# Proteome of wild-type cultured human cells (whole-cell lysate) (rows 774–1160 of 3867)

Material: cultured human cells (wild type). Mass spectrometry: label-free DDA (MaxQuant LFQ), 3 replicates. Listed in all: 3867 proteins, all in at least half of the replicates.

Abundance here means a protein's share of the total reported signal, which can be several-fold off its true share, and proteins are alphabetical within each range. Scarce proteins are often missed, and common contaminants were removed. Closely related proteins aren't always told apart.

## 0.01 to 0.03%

| gene name | description |
| --- | --- |
| AASS | Alpha-aminoadipic semialdehyde synthase, mitochondrial |
| ABCB7 | Iron-sulfur clusters transporter ABCB7, mitochondrial |
| ACOT13 | Acyl-coenzyme A thioesterase 13 |
| ACOT7 | Cytosolic acyl coenzyme A thioester hydrolase |
| ACSL4 | Long-chain-fatty-acid--CoA ligase 4 |
| ACTR1A | Alpha-centractin |
| AFG2A | ATPase family gene 2 protein homolog A |
| AGK | Acylglycerol kinase, mitochondrial |
| AK4 | Adenylate kinase 4, mitochondrial |
| AKAP1 | A-kinase anchor protein 1, mitochondrial |
| AKR1B1 | Aldo-keto reductase family 1 member B1 |
| ALDH3A2 | Aldehyde dehydrogenase family 3 member A2 |
| ALDH4A1 | Delta-1-pyrroline-5-carboxylate dehydrogenase, mitochondrial |
| ALDH6A1 | Methylmalonate-semialdehyde/malonate-semialdehyde dehydrogenase [acylating], mitochondrial |
| ANXA1 | Annexin A1 |
| ANXA11 | Annexin A11 |
| AP2B1 | AP-2 complex subunit beta |
| APRT | Adenine phosphoribosyltransferase |
| ARF1/ARF3 | ADP-ribosylation factor 1 |
| ARMC1 | Armadillo repeat-containing protein 1 |
| ARPC1A | Actin-related protein 2/3 complex subunit 1A |
| ARPC2 | Actin-related protein 2/3 complex subunit 2 |
| ARPC4 | Actin-related protein 2/3 complex subunit 4 |
| ATAD3B | ATPase family AAA domain-containing protein 3B |
| ATP1B1 | Sodium/potassium-transporting ATPase subunit beta-1 |
| ATP2B1 | Plasma membrane calcium-transporting ATPase 1 |
| ATP5F1E/ATP5F1EP2 | ATP synthase F(1) complex subunit epsilon, mitochondrial |
| ATP6V1B2 | V-type proton ATPase subunit B, brain isoform |
| ATP6V1E1 | V-type proton ATPase subunit E 1 |
| BCAS2 | Pre-mRNA-splicing factor SPF27 |
| BCAT2 | Branched-chain-amino-acid aminotransferase, mitochondrial |
| BCKDHA | 2-oxoisovalerate dehydrogenase subunit alpha, mitochondrial |
| BCKDHB | 2-oxoisovalerate dehydrogenase subunit beta, mitochondrial |
| BOP1 | Ribosome biogenesis protein BOP1 |
| BRIX1 | Ribosome biogenesis protein BRX1 homolog |
| BTF3 | Transcription factor BTF3 |
| CAP1 | Adenylyl cyclase-associated protein 1 |
| CAPZA2 | F-actin-capping protein subunit alpha-2 |
| CCAR2 | Cell cycle and apoptosis regulator protein 2 |
| CD81 | CD81 antigen |
| CD9 | CD9 antigen |
| CDC5L | Cell division cycle 5-like protein |
| CDK1 | Cyclin-dependent kinase 1 |
| CDK5RAP3 | CDK5 regulatory subunit-associated protein 3 |
| CERS2 | Ceramide synthase 2 |
| CIRBP | Cold-inducible RNA-binding protein |
| CISD2 | CDGSH iron-sulfur domain-containing protein 2 |
| CLPTM1L | Lipid scramblase CLPTM1L |
| CLPX | ATP-dependent clpX-like chaperone, mitochondrial |
| CLTA | Clathrin light chain A |
| CMC1 | COX assembly mitochondrial protein homolog |
| CMC2 | COX assembly mitochondrial protein 2 homolog |
| COMT | Catechol O-methyltransferase |
| COX7C | Cytochrome c oxidase subunit 7C, mitochondrial |
| CPT2 | Carnitine O-palmitoyltransferase 2, mitochondrial |
| CPVL | Probable serine carboxypeptidase CPVL |
| CRYZ | Quinone oxidoreductase |
| CSNK2A1/CSNK2A3 | Casein kinase II subunit alpha |
| CSNK2B | Casein kinase II subunit beta |
| CTNNB1 | Catenin beta-1 |
| CTNND1 | Catenin delta-1 |
| CUTA | Protein CutA |
| CXADR | Coxsackievirus and adenovirus receptor |
| CYB5A | Cytochrome b5 |
| DCTN2 | Dynactin subunit 2 |
| DCXR | L-xylulose reductase |
| DDX10 | Probable ATP-dependent RNA helicase DDX10 |
| DDX19A/DDX19B | ATP-dependent RNA helicase DDX19A |
| DDX27 | Probable ATP-dependent RNA helicase DDX27 |
| DDX54 | ATP-dependent RNA helicase DDX54 |
| DERL2 | Derlin-2 |
| DHX30 | ATP-dependent RNA helicase DHX30 |
| DNAJA2 | DnaJ homolog subfamily A member 2 |
| DNAJA3 | DnaJ homolog subfamily A member 3, mitochondrial |
| DNAJB11 | DnaJ homolog subfamily B member 11 |
| DNAJC10 | DnaJ homolog subfamily C member 10 |
| DPM1 | Dolichol-phosphate mannosyltransferase subunit 1 |
| DPM3 | Dolichol-phosphate mannosyltransferase subunit 3 |
| DPYSL2 | Dihydropyrimidinase-related protein 2 |
| DSG2 | Desmoglein-2 |
| DSP | Desmoplakin |
| DSTN | Destrin |
| DUT | Deoxyuridine 5'-triphosphate nucleotidohydrolase, mitochondrial |
| DYNC1I2 | Cytoplasmic dynein 1 intermediate chain 2 |
| ECI2 | Enoyl-CoA delta isomerase 2 |
| EIF1AX/EIF1AY | Eukaryotic translation initiation factor 1A, X-chromosomal |
| EIF3C/EIF3CL | Eukaryotic translation initiation factor 3 subunit C |
| EIF3E | Eukaryotic translation initiation factor 3 subunit E |
| EIF3G | Eukaryotic translation initiation factor 3 subunit G |
| EIF3L | Eukaryotic translation initiation factor 3 subunit L |
| EIF4G1 | Eukaryotic translation initiation factor 4 gamma 1 |
| ELAC2 | Zinc phosphodiesterase ELAC protein 2 |
| EMC2 | ER membrane protein complex subunit 2 |
| ENAH | Protein enabled homolog |
| EPB41L2 | Band 4.1-like protein 2 |
| EPB41L3 | Band 4.1-like protein 3 |
| FAF2 | FAS-associated factor 2 |
| FAM136A | Protein FAM136A |
| FAU | Ubiquitin-like FUBI-ribosomal protein eS30 fusion protein |
| FDFT1 | Squalene synthase |
| FDPS | Farnesyl pyrophosphate synthase |
| FDX1 | Adrenodoxin, mitochondrial |
| FKBP10 | Peptidyl-prolyl cis-trans isomerase FKBP10 |
| FKBP3 | Peptidyl-prolyl cis-trans isomerase FKBP3 |
| FUBP1 | Far upstream element-binding protein 1 |
| FXR2 | RNA-binding protein FXR2 |
| G3BP1 | Ras GTPase-activating protein-binding protein 1 |
| GCSH | Glycine cleavage system H protein, mitochondrial |
| GET3 | ATPase GET3 |
| GFM1 | Elongation factor G, mitochondrial |
| GLO1 | Lactoylglutathione lyase |
| GLRX5 | Glutaredoxin-related protein 5, mitochondrial |
| GNA11 | Guanine nucleotide-binding protein subunit alpha-11 |
| GNAS | Guanine nucleotide-binding protein G(s) subunit alpha isoforms short |
| GNB4 | Guanine nucleotide-binding protein subunit beta-4 |
| GOT1 | Aspartate aminotransferase, cytoplasmic |
| GRHPR | Glyoxylate reductase/hydroxypyruvate reductase |
| GRWD1 | Glutamate-rich WD repeat-containing protein 1 |
| GSTO1 | Glutathione S-transferase omega-1 |
| HAX1 | HCLS1-associated protein X-1 |
| HCFC1 | Host cell factor 1 |
| HDHD5 | Haloacid dehalogenase-like hydrolase domain-containing 5 |
| HEATR1 | HEAT repeat-containing protein 1 |
| HIBADH | 3-hydroxyisobutyrate dehydrogenase, mitochondrial |
| HIBCH | 3-hydroxyisobutyryl-CoA hydrolase, mitochondrial |
| HLA-B | HLA class I histocompatibility antigen, B alpha chain |
| HLA-C | HLA class I histocompatibility antigen, C alpha chain |
| HNRNPH2 | Heterogeneous nuclear ribonucleoprotein H2 |
| HSD17B12 | Very-long-chain 3-oxoacyl-CoA reductase |
| HSDL2 | Hydroxysteroid dehydrogenase-like protein 2 |
| HSPA13 | Heat shock 70 kDa protein 13 |
| IBA57 | Iron-sulfur cluster assembly factor IBA57, mitochondrial |
| IDH2 | Isocitrate dehydrogenase [NADP], mitochondrial |
| IDH3G | Isocitrate dehydrogenase [NAD] subunit gamma, mitochondrial |
| ILVBL | 2-hydroxyacyl-CoA lyase 2 |
| KARS1 | Lysine--tRNA ligase |
| KGD4 | Alpha-ketoglutarate dehydrogenase component 4 |
| KHDRBS1 | KH domain-containing, RNA-binding, signal transduction-associated protein 1 |
| KIF5B | Kinesin-1 heavy chain |
| KRR1 | KRR1 small subunit processome component homolog |
| LAMTOR1 | Ragulator complex protein LAMTOR1 |
| LAP3 | Cytosol aminopeptidase |
| LARS1 | Leucine--tRNA ligase, cytoplasmic |
| LIMA1 | LIM domain and actin-binding protein 1 |
| LIN7C | Protein lin-7 homolog C |
| LSM3 | U6 snRNA-associated Sm-like protein LSm3 |
| LSM5 | U6 snRNA-associated Sm-like protein LSm5 |
| LTA4H | Leukotriene A-4 hydrolase |
| MAK16 | Protein MAK16 homolog |
| MANF | Mesencephalic astrocyte-derived neurotrophic factor |
| MARS1 | Methionine--tRNA ligase, cytoplasmic |
| MCCC2 | Methylcrotonoyl-CoA carboxylase beta chain, mitochondrial |
| MCM2 | DNA replication licensing factor MCM2 |
| MCM6 | DNA replication licensing factor MCM6 |
| METAP1 | Methionine aminopeptidase 1 |
| MKI67 | Proliferation marker protein Ki-67 |
| MLEC | Malectin |
| MMAB | Corrinoid adenosyltransferase MMAB |
| MPST | 3-mercaptopyruvate sulfurtransferase |
| MRM3 | rRNA methyltransferase 3, mitochondrial |
| MRPL10 | Large ribosomal subunit protein uL10m |
| MRPL11 | Large ribosomal subunit protein uL11m |
| MRPL13 | Large ribosomal subunit protein uL13m |
| MRPL2 | Large ribosomal subunit protein uL2m |
| MRPL21 | Large ribosomal subunit protein bL21m |
| MRPL22 | Large ribosomal subunit protein uL22m |
| MRPL23 | Large ribosomal subunit protein uL23m |
| MRPL24 | Large ribosomal subunit protein uL24m |
| MRPL38 | Large ribosomal subunit protein mL38 |
| MRPL39 | Large ribosomal subunit protein mL39 |
| MRPL4 | Large ribosomal subunit protein uL4m |
| MRPL41 | Large ribosomal subunit protein mL41 |
| MRPL43 | Large ribosomal subunit protein mL43 |
| MRPL44 | Large ribosomal subunit protein mL44 |
| MRPL45 | Large ribosomal subunit protein mL45 |
| MRPL47 | Large ribosomal subunit protein uL29m |
| MRPL53 | Large ribosomal subunit protein mL53 |
| MRPS17 | Small ribosomal subunit protein uS17m |
| MRPS22 | Small ribosomal subunit protein mS22 |
| MRPS23 | Small ribosomal subunit protein mS23 |
| MRPS27 | Small ribosomal subunit protein mS27 |
| MRPS30 | Large ribosomal subunit protein mL65 |
| MRPS5 | Small ribosomal subunit protein uS5m |
| MRPS6 | Small ribosomal subunit protein bS6m |
| MRPS9 | Small ribosomal subunit protein uS9m |
| MT-ATP8 | ATP synthase F(0) complex subunit 8 |
| MT-CO1 | Cytochrome c oxidase subunit 1 |
| MTCH1 | Mitochondrial carrier homolog 1 |
| MTDH | Protein LYRIC |
| MTHFD1 | C-1-tetrahydrofolate synthase, cytoplasmic |
| MTHFR | Methylenetetrahydrofolate reductase (NADPH) |
| MYO1B | Unconventional myosin-Ib |
| NADK2 | NAD kinase 2, mitochondrial |
| NAMPT | Nicotinamide phosphoribosyltransferase |
| NASP | Nuclear autoantigenic sperm protein |
| NAXE | NAD(P)H-hydrate epimerase |
| NDC1 | Nucleoporin NDC1 |
| NDUFA11 | NADH dehydrogenase [ubiquinone] 1 alpha subcomplex subunit 11 |
| NDUFAF2 | NADH dehydrogenase [ubiquinone] 1 alpha subcomplex assembly factor 2 |
| NDUFAF3 | NADH dehydrogenase [ubiquinone] 1 alpha subcomplex assembly factor 3 |
| NDUFAF4 | NADH dehydrogenase [ubiquinone] 1 alpha subcomplex assembly factor 4 |
| NDUFB11 | NADH dehydrogenase [ubiquinone] 1 beta subcomplex subunit 11, mitochondrial |
| NDUFB4 | NADH dehydrogenase [ubiquinone] 1 beta subcomplex subunit 4 |
| NDUFB6 | NADH dehydrogenase [ubiquinone] 1 beta subcomplex subunit 6 |
| NDUFB7 | NADH dehydrogenase [ubiquinone] 1 beta subcomplex subunit 7 |
| NHP2 | H/ACA ribonucleoprotein complex subunit 2 |
| NIFK | MKI67 FHA domain-interacting nucleolar phosphoprotein |
| NIP7 | 60S ribosome subunit biogenesis protein NIP7 homolog |
| NIPSNAP1 | Protein NipSnap homolog 1 |
| NME1 | Nucleoside diphosphate kinase A |
| NOL11 | Nucleolar protein 11 |
| NOMO2/NOMO3 | BOS complex subunit NOMO2 |
| NPM3 | Nucleoplasmin-3 |
| NPTN | Neuroplastin |
| NSA2 | Ribosome biogenesis protein NSA2 homolog |
| NSFL1C | NSFL1 cofactor p47 |
| NUCKS1 | Nuclear ubiquitous casein and cyclin-dependent kinase substrate 1 |
| NUDC | Nuclear migration protein nudC |
| NUDT19 | Acyl-coenzyme A diphosphatase NUDT19 |
| NUP107 | Nuclear pore complex protein Nup107 |
| NUP210 | Nuclear pore membrane glycoprotein 210 |
| NUP62 | Nuclear pore glycoprotein p62 |
| NUP93 | Nuclear pore complex protein Nup93 |
| OCIAD1 | OCIA domain-containing protein 1 |
| OGDH | 2-oxoglutarate dehydrogenase complex component E1 |
| OTUB1 | Ubiquitin thioesterase OTUB1 |
| P4HA1 | Prolyl 4-hydroxylase subunit alpha-1 |
| PABPC4 | Polyadenylate-binding protein 4 |
| PCK2 | Phosphoenolpyruvate carboxykinase [GTP], mitochondrial |
| PCMT1 | Protein-L-isoaspartate(D-aspartate) O-methyltransferase |
| PDCD11 | Protein RRP5 homolog |
| PDHX | Pyruvate dehydrogenase protein X component, mitochondrial |
| PEBP1 | Phosphatidylethanolamine-binding protein 1 |
| PEF1 | Peflin |
| PES1 | Pescadillo homolog |
| PEX14 | Peroxisomal membrane protein PEX14 |
| PFAS | Phosphoribosylformylglycinamidine synthase |
| PHF5A | PHD finger-like domain-containing protein 5A |
| PHIP | PH-interacting protein |
| PIN4 | Peptidyl-prolyl cis-trans isomerase NIMA-interacting 4 |
| PLD3 | 5'-3' exonuclease PLD3 |
| PLS3 | Plastin-3 |
| PNP | Purine nucleoside phosphorylase |
| POLR2B | DNA-directed RNA polymerase II subunit RPB2 |
| POLR2H | DNA-directed RNA polymerases I, II, and III subunit RPABC3 |
| PON2 | Serum paraoxonase/arylesterase 2 |
| PPA1 | Inorganic pyrophosphatase |
| PPA2 | Inorganic pyrophosphatase 2, mitochondrial |
| PPIL1 | Peptidyl-prolyl cis-trans isomerase-like 1 |
| PPM1G | Protein phosphatase 1G |
| PPP1CB | Serine/threonine-protein phosphatase PP1-beta catalytic subunit |
| PRMT1 | Protein arginine N-methyltransferase 1 |
| PRPF31 | U4/U6 small nuclear ribonucleoprotein Prp31 |
| PRPF40A | Pre-mRNA-processing factor 40 homolog A |
| PRPS2 | Ribose-phosphate pyrophosphokinase 2 |
| PRRC2C | Protein PRRC2C |
| PSAP | Prosaposin |
| PSAT1 | Phosphoserine aminotransferase |
| PSMA1 | Proteasome subunit alpha type-1 |
| PSMA7 | Proteasome subunit alpha type-7 |
| PSMB1 | Proteasome subunit beta type-1 |
| PSMB4 | Proteasome subunit beta type-4 |
| PSMC2 | 26S proteasome regulatory subunit 7 |
| PSMC3 | 26S proteasome regulatory subunit 6A |
| PSMC4 | 26S proteasome regulatory subunit 6B |
| PSMC5 | 26S proteasome regulatory subunit 8 |
| PSMC6 | 26S proteasome regulatory subunit 10B |
| PSMD1 | 26S proteasome non-ATPase regulatory subunit 1 |
| PSMD10 | 26S proteasome non-ATPase regulatory subunit 10 |
| PSMD2 | 26S proteasome non-ATPase regulatory subunit 2 |
| PSME3 | Proteasome activator complex subunit 3 |
| PTRHD1 | Putative peptidyl-tRNA hydrolase PTRHD1 |
| PUF60 | Poly(U)-binding-splicing factor PUF60 |
| QARS1 | Glutamine--tRNA ligase |
| RAB1A | Ras-related protein Rab-1A |
| RAB21 | Ras-related protein Rab-21 |
| RAB2A | Ras-related protein Rab-2A |
| RAB5B | Ras-related protein Rab-5B |
| RAE1 | mRNA export factor RAE1 |
| RANBP2 | E3 SUMO-protein ligase RanBP2 |
| RARS1 | Arginine--tRNA ligase, cytoplasmic |
| RBM14 | RNA-binding protein 14 |
| RBM39 | RNA-binding protein 39 |
| RBM4 | RNA-binding protein 4 |
| RER1 | Protein RER1 |
| RMDN3 | Regulator of microtubule dynamics protein 3 |
| RPA1 | Replication protein A 70 kDa DNA-binding subunit |
| RPA2 | Replication protein A 32 kDa subunit |
| RPA3 | Replication protein A 14 kDa subunit |
| RPF2 | Ribosome production factor 2 homolog |
| RPL36AL/RPL36A | Ribosomal protein eL42-like |
| RPL7L1 | Ribosomal protein uL30-like |
| RPS28 | Small ribosomal subunit protein eS28 |
| RRBP1 | Ribosome-binding protein 1 |
| RRP15 | RRP15-like protein |
| RRS1 | Ribosome biogenesis regulatory protein homolog |
| RTCB | RNA-splicing ligase RtcB homolog |
| RTN3 | Reticulon-3 |
| RTRAF | RNA transcription, translation and transport factor protein |
| RUVBL2 | RuvB-like 2 |
| S100A10 | Protein S100-A10 |
| S100A11 | Protein S100-A11 |
| SACM1L | Phosphatidylinositol-3-phosphatase SAC1 |
| SAR1A | Small COPII coat GTPase SAR1A |
| SARS2 | Serine--tRNA ligase, mitochondrial |
| SCAMP2 | Secretory carrier-associated membrane protein 2 |
| SCAMP3 | Secretory carrier-associated membrane protein 3 |
| SCARB2 | Lysosome membrane protein 2 |
| SCO2 | Protein SCO2 homolog, mitochondrial |
| SCRIB | Protein scribble homolog |
| SDCBP | Syntenin-1 |
| SDF4 | 45 kDa calcium-binding protein |
| SEC63 | Translocation protein SEC63 homolog |
| SEPTIN11 | Septin-11 |
| SF1 | Splicing factor 1 |
| SF3B6 | Splicing factor 3B subunit 6 |
| SFXN3 | Sideroflexin-3 |
| SH3BGRL3 | SH3 domain-binding glutamic acid-rich-like protein 3 |
| SKP1 | S-phase kinase-associated protein 1 |
| SLC25A13 | Electrogenic aspartate/glutamate antiporter SLC25A13, mitochondrial |
| SLC25A24 | Mitochondrial adenyl nucleotide antiporter SLC25A24 |
| SLC2A1 | Solute carrier family 2, facilitated glucose transporter member 1 |
| SLC3A2 | Amino acid transporter heavy chain SLC3A2 |
| SMARCA5 | SWI/SNF-related matrix-associated actin-dependent regulator of chromatin subfamily A member 5 |
| SMU1 | WD40 repeat-containing protein SMU1 |
| SNRNP40 | U5 small nuclear ribonucleoprotein 40 kDa protein |
| SNRPA | U1 small nuclear ribonucleoprotein A |
| SNRPA1 | U2 small nuclear ribonucleoprotein A' |
| SNRPC | U1 small nuclear ribonucleoprotein C |
| SON | Protein SON |
| SPCS2 | Signal peptidase complex subunit 2 |
| SRP54 | Signal recognition particle subunit SRP54 |
| SRRM2 | Serine/arginine repetitive matrix protein 2 |
| SRSF11 | Serine/arginine-rich splicing factor 11 |
| SSB | Lupus La protein |
| SSR1 | Translocon-associated protein subunit alpha |
| ST13/ST13P5 | Hsc70-interacting protein |
| STRAP | Serine-threonine kinase receptor-associated protein |
| STX7 | Syntaxin-7 |
| SUCLA2 | Succinate--CoA ligase [ADP-forming] subunit beta, mitochondrial |
| SUCLG2 | Succinate--CoA ligase [GDP-forming] subunit beta, mitochondrial |
| SULT1A1/SULT1A2 | Sulfotransferase 1A1 |
| SUPT5H | Transcription elongation factor SPT5 |
| SURF4 | Surfeit locus protein 4 |
| TBCA | Tubulin-specific chaperone A |
| TBCB | Tubulin-folding cofactor B |
| TBL2 | Transducin beta-like protein 2 |
| TBL3 | Transducin beta-like protein 3 |
| TCOF1 | Treacle protein |
| TIMM10 | Mitochondrial import inner membrane translocase subunit Tim10 |
| TIMM8A | Mitochondrial import inner membrane translocase subunit Tim8 A |
| TLN1 | Talin-1 |
| TMED9 | Transmembrane emp24 domain-containing protein 9 |
| TMEM256 | Transmembrane protein 256 |
| TMEM33 | Transmembrane protein 33 |
| TMEM43 | Transmembrane protein 43 |
| TMX3 | Protein disulfide-isomerase TMX3 |
| TNPO1 | Transportin-1 |
| TOP2B | DNA topoisomerase 2-beta |
| TOR1AIP1 | Torsin-1A-interacting protein 1 |
| TPD52L2 | Tumor protein D54 |
| TPT1 | Translationally-controlled tumor protein |
| TST | Thiosulfate sulfurtransferase |
| TUBB6 | Tubulin beta-6 chain |
| TXNDC12 | Thioredoxin domain-containing protein 12 |
| TXNRD2 | Thioredoxin reductase 2, mitochondrial |
| TYMS | Thymidylate synthase |
| UBE2G2 | Ubiquitin-conjugating enzyme E2 G2 |
| UBE2N | Ubiquitin-conjugating enzyme E2 N |
| UBTF | Nucleolar transcription factor 1 |
| UFL1 | E3 UFM1-protein ligase 1 |
| UQCC2 | Ubiquinol-cytochrome c reductase complex assembly factor 2 |
| UQCC6 | Ubiquinol-cytochrome c reductase complex assembly factor 6 |
| VAMP8 | Vesicle-associated membrane protein 8 |
| VAPB | Vesicle-associated membrane protein-associated protein B/C |
| VARS1 | Valine--tRNA ligase |
| VMP1 | Vacuole membrane protein 1 |
| VPS35 | Vacuolar protein sorting-associated protein 35 |
| WDR1 | WD repeat-containing protein 1 |
| WDR12 | Ribosome biogenesis protein WDR12 |
| WDR36 | WD repeat-containing protein 36 |
| XPO1 | Exportin-1 |
| YARS2 | Tyrosine--tRNA ligase, mitochondrial |
| YBX3 | Y-box-binding protein 3 |
| YES1 | Tyrosine-protein kinase Yes |
| YME1L1 | ATP-dependent zinc metalloprotease YME1L1 |
| YWHAH | 14-3-3 protein eta |